Title: LOC100787885 (EF-hand domain-containing protein), Glycine max [I1LA46]

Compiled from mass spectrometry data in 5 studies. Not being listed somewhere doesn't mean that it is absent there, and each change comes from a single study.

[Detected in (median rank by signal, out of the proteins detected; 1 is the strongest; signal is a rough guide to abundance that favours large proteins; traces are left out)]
* alternative protein food; rank 410 of 4300 (1 study)
* seed; rank 920 of 3500 (1 study)
* leaf; rank 1900 of 7200 (1 study)
* radicle; rank 1400 of 3100 (1 study)
* root; rank 1900 of 5500 (1 study)

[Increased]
* flooding (2 days) vs non-flooded, in wild type [roots including hypocotyl of 4-day-old soybean seedlings, cultivar Enrei]: 1.5× (n=3)